## y62h9a.3 (Candidate secreted effector protein) in Caenorhabditis elegans

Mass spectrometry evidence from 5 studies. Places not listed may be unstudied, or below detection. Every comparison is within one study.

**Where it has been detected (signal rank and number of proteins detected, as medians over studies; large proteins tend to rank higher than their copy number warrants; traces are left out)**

- whole organism; no. 1800 of 4400 (2 studies, 720 to 2800)
- whole animal; no. 2800 of 4700 (2 studies, 2700 to 3000)

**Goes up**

- day 6 vs day 0, wild type [insoluble protein aggregates from Caenorhabditis elegans]: 12-fold (n=3)